== OsJ_25485 Superoxide dismutase in Oryza sativa ==

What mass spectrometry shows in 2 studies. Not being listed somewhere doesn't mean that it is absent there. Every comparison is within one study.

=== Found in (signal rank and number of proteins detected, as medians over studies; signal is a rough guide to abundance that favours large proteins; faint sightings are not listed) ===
  seed	rank 120 of 6000 (1 study)
  leaf	rank 1400 of 9100 (2 studies, 190 to 2600)

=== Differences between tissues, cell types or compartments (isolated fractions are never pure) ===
  seed vs leaf, in Oryza sativa: 2.6x higher (n=3)